== I79_012085 (Chloride intracellular channel protein), Cricetulus griseus [G3HMU4] ==

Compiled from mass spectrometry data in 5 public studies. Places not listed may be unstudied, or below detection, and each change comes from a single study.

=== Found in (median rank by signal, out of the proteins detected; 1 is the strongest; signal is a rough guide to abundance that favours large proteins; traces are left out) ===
CHO-K1 cells — no. 330 of 4400 (3 studies, 280 to 1200)
CHO-K1GS cells — no. 1700 of 4700 (1 study)

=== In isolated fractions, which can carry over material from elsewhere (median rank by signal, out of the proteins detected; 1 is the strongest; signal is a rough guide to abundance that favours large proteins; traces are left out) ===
CHO cells, subcellular fractions pooled — no. 200 of 4600 (1 study)
CHO cells, culture medium — no. 370 of 1400 (1 study)

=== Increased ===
non-antibody-producing CHO-K1GS cells grown in shake-flask culture | stationary phase (168 h) vs exponential growth phase (96 h) | 1.9× (n=4)